## GIN4 Serine/threonine-protein kinase GIN4 in Saccharomyces cerevisiae [Q12263]

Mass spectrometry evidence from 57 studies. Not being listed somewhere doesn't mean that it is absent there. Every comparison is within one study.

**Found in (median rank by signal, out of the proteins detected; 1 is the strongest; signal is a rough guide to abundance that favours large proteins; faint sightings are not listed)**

- cultured cells | no. 1400 of 3500 (49 studies, middle half 1000 to 1600)

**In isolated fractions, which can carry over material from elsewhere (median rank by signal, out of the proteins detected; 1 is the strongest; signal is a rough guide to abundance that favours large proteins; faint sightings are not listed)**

- cultured cells, crude membranes | no. 230 of 3500 (1 study)
- cultured cells, carbonate-washed membranes | no. 260 of 2900 (1 study)
- cultured cells, chromatin | no. 580 of 4300 (2 studies, 380 to 780)
- cultured cells, ER membranes, Rtn1 immunoisolation | no. 420 of 1600 (1 study)
- cultured cells, insoluble fraction | no. 880 of 3200 (2 studies, 840 to 920)

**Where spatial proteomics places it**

- cytosol | yeast cells

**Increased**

- 2 h recovery vs YPE growth, wild type [Saccharomyces cerevisiae cells]: 1.9-fold (n=3)
- ubc4 deletion vs wild type [exponentially growing Saccharomyces cerevisiae W303 cells in YEPD medium at 25 °C]: 1.3-fold (n=3)

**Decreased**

- desiccated and rehydrated soluble fraction vs total lysate [clarified lysate of Saccharomyces cerevisiae BY4742 cells from log-phase culture]: 2.1-fold (n=3)
- ethanol vs glucose as carbon source, wild type [Saccharomyces cerevisiae cells]: 3-fold (n=4)

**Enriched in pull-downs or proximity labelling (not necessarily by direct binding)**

- eGFP-Atg8 pull-down (Ede1 AIM mutant) vs untagged control [anti-GFP pull-downs from rapamycin-treated Saccharomyces cerevisiae cells]: 2.2-fold (n=4)
- Mcm4-GFP pull-down vs untagged control, both untreated [GFP-trap pull-downs from Saccharomyces cerevisiae W303 cells]: quantified only in Mcm4-GFP, untreated (n=4)

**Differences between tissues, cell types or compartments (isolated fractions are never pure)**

- Elo3-isolated ER membranes vs whole cell lysate [Saccharomyces cerevisiae cells expressing Elo3 bait grown in SCD complete medium]: 1.4-fold higher (n=3)
- Rtn1-isolated ER membranes vs whole cell lysate [Saccharomyces cerevisiae cells expressing Rtn1 bait grown in SCD complete medium]: 1.4-fold higher (n=3)

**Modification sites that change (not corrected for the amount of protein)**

- S1029 phosphorylation (Q12263): nitrogen starvation vs exponential growth, wild type [Saccharomyces cerevisiae wild-type cells grown in synthetic dextrose complete medium]: 2.2-fold higher (n=6)
- S385 phosphorylation (Q12263): starvation vs exponential growth [Saccharomyces cerevisiae BY4741 cells]: quantified only in Exponential (n=2)
- S389 phosphorylation (Q12263): starvation vs exponential growth [Saccharomyces cerevisiae BY4741 cells]: quantified only in Exponential (n=2)
- S406 phosphorylation (Q12263): nocodazole mitotic arrest (90 min) vs early S-phase (30 min) after release from G1 [W303 Saccharomyces cerevisiae cells synchronized in G1 with alpha factor and released]: 2.4-fold lower (n=3)
- S406 phosphorylation (Q12263): 8 days of starvation vs exponential growth, both untreated [Saccharomyces cerevisiae cells grown in SD medium]: quantified only in exponential untreated (n=3)
- S406 phosphorylation (Q12263): starvation vs exponential growth [Saccharomyces cerevisiae BY4741 cells]: 42-fold lower (n=2)
- S409 phosphorylation (Q12263): starvation vs exponential growth [Saccharomyces cerevisiae BY4741 cells]: quantified only in Exponential (n=2)
- S412 phosphorylation (Q12263): starvation vs exponential growth [Saccharomyces cerevisiae BY4741 cells]: quantified only in Exponential (n=2)
- S429 phosphorylation (Q12263): rapamycin for 1 h vs untreated, in npr1 deletion cells [Saccharomyces cerevisiae cells grown in synthetic dextrose complete medium]: 1.7-fold lower (n=3)
- S429 phosphorylation (Q12263): heat shock vs exponential growth, both untreated [Saccharomyces cerevisiae cells grown in SD medium]: quantified only in heat shock untreated (n=3)
- S438 phosphorylation (Q12263): nitrogen starvation vs exponential growth, wild type [Saccharomyces cerevisiae wild-type cells grown in synthetic dextrose complete medium]: 1.5-fold lower (n=6)
- S453 phosphorylation (Q12263): rapamycin for 1 h vs untreated, in npr1 deletion cells [Saccharomyces cerevisiae cells grown in synthetic dextrose complete medium]: 1.6-fold lower (n=3)
- S453 phosphorylation (Q12263): nitrogen starvation vs exponential growth, wild type [Saccharomyces cerevisiae wild-type cells grown in synthetic dextrose complete medium]: 1.5-fold lower (n=6)
- S460 phosphorylation (Q12263): heat shock vs exponential growth, both untreated [Saccharomyces cerevisiae cells grown in SD medium]: 4-fold lower (n=3)
- S460 phosphorylation (Q12263): starvation vs exponential growth [Saccharomyces cerevisiae BY4741 cells]: quantified only in Exponential (n=2)
- S465 phosphorylation (Q12263): nitrogen starvation vs exponential growth, wild type [Saccharomyces cerevisiae wild-type cells grown in synthetic dextrose complete medium]: 1.6-fold lower (n=6)
- S471 phosphorylation (Q12263): PKA inhibitor vs untreated, in exponential growth [Saccharomyces cerevisiae cells grown in SD medium]: 2.5-fold lower (n=3)
- S471 phosphorylation (Q12263): starvation vs exponential growth [Saccharomyces cerevisiae BY4741 cells]: 29-fold lower (n=2)
- S483 phosphorylation (Q12263): starvation vs exponential growth [Saccharomyces cerevisiae BY4741 cells]: 150-fold lower (n=2)
- S486 phosphorylation (Q12263): heat shock vs exponential growth, both untreated [Saccharomyces cerevisiae cells grown in SD medium]: 2.2-fold higher (n=3)
- S486 phosphorylation (Q12263): starvation vs exponential growth [Saccharomyces cerevisiae BY4741 cells]: quantified only in Exponential (n=2)
- S502 phosphorylation (Q12263): rapamycin for 1 h vs untreated, in npr1 deletion cells [Saccharomyces cerevisiae cells grown in synthetic dextrose complete medium]: 1.5-fold lower (n=3)
- S502 phosphorylation (Q12263): PKA inhibitor vs untreated, in exponential growth [Saccharomyces cerevisiae cells grown in SD medium]: 5-fold lower (n=3)
- S518 phosphorylation (Q12263): rapamycin for 1 h vs untreated, in npr1 deletion cells [Saccharomyces cerevisiae cells grown in synthetic dextrose complete medium]: 1.7-fold lower (n=3)
- S617 phosphorylation (Q12263): starvation vs exponential growth [Saccharomyces cerevisiae BY4741 cells]: 2.6-fold lower (n=2)
- S666 phosphorylation (Q12263): 8 days of starvation vs exponential growth, both untreated [Saccharomyces cerevisiae cells grown in SD medium]: quantified only in exponential untreated (n=3)
- S673 phosphorylation (Q12263): rapamycin for 1 h vs untreated, in npr1 deletion cells [Saccharomyces cerevisiae cells grown in synthetic dextrose complete medium]: 1.9-fold lower (n=3)
- S673 phosphorylation (Q12263): 8 days of starvation vs exponential growth, both untreated [Saccharomyces cerevisiae cells grown in SD medium]: quantified only in exponential untreated (n=3)
- S673 phosphorylation (Q12263): nitrogen starvation vs exponential growth, wild type [Saccharomyces cerevisiae wild-type cells grown in synthetic dextrose complete medium]: 1.5-fold higher (n=6)
- S68 phosphorylation (Q12263): nitrogen starvation vs exponential growth, wild type [Saccharomyces cerevisiae wild-type cells grown in synthetic dextrose complete medium]: 1.7-fold lower (n=6)
- S683 phosphorylation (Q12263): nitrogen starvation vs exponential growth, wild type [Saccharomyces cerevisiae wild-type cells grown in synthetic dextrose complete medium]: 2-fold higher (n=6)
- S689 phosphorylation (Q12263): rim15 deletion vs wild type, both treated with rapamycin for 1 h [Saccharomyces cerevisiae cells grown in synthetic dextrose complete medium]: 2.6-fold higher (n=3)
- S719 phosphorylation (Q12263): starvation vs exponential growth [Saccharomyces cerevisiae BY4741 cells]: 21-fold lower (n=2)
- S736 phosphorylation (Q12263): nitrogen starvation vs exponential growth, wild type [Saccharomyces cerevisiae wild-type cells grown in synthetic dextrose complete medium]: 1.8-fold lower (n=6)
- S750 phosphorylation (Q12263): starvation vs exponential growth [Saccharomyces cerevisiae BY4741 cells]: quantified only in Exponential (n=2)
- S782 phosphorylation (Q12263): nitrogen starvation vs exponential growth, wild type [Saccharomyces cerevisiae wild-type cells grown in synthetic dextrose complete medium]: 1.5-fold lower (n=6)
- S807 phosphorylation (Q12263): starvation vs exponential growth [Saccharomyces cerevisiae BY4741 cells]: quantified only in Exponential (n=2)
- S812 phosphorylation (Q12263): nitrogen starvation vs exponential growth, wild type [Saccharomyces cerevisiae wild-type cells grown in synthetic dextrose complete medium]: 1.6-fold higher (n=6)
- S812 and/or S815 phosphorylation (Q12263): heat shock vs exponential growth, both untreated [Saccharomyces cerevisiae cells grown in SD medium]: quantified only in exponential untreated (n=3)
- S822 phosphorylation (Q12263): nitrogen starvation vs exponential growth, wild type [Saccharomyces cerevisiae wild-type cells grown in synthetic dextrose complete medium]: 2.1-fold lower (n=6)
- S883 phosphorylation (Q12263): 8 days of starvation vs exponential growth, both untreated [Saccharomyces cerevisiae cells grown in SD medium]: quantified only in exponential untreated (n=3)
- S883 phosphorylation (Q12263): heat shock vs exponential growth, both untreated [Saccharomyces cerevisiae cells grown in SD medium]: 5.2-fold lower (n=3)
- S930 phosphorylation (Q12263): starvation vs exponential growth [Saccharomyces cerevisiae BY4741 cells]: 16-fold lower (n=2)
- S949 phosphorylation (Q12263): starvation vs exponential growth [Saccharomyces cerevisiae BY4741 cells]: quantified only in Exponential (n=2)
- T434 phosphorylation (Q12263): rapamycin for 1 h vs untreated, in npr1 deletion cells [Saccharomyces cerevisiae cells grown in synthetic dextrose complete medium]: 1.7-fold lower (n=3)
- T434 phosphorylation (Q12263): nitrogen starvation vs exponential growth, wild type [Saccharomyces cerevisiae wild-type cells grown in synthetic dextrose complete medium]: 1.6-fold lower (n=6)
- T435 phosphorylation (Q12263): rapamycin for 1 h vs untreated, in npr1 deletion cells [Saccharomyces cerevisiae cells grown in synthetic dextrose complete medium]: 2.3-fold lower (n=3)
- T462 phosphorylation (Q12263): nitrogen starvation vs exponential growth, wild type [Saccharomyces cerevisiae wild-type cells grown in synthetic dextrose complete medium]: 2.8-fold lower (n=6)
- T953 phosphorylation (Q12263): starvation vs exponential growth [Saccharomyces cerevisiae BY4741 cells]: quantified only in Exponential (n=2)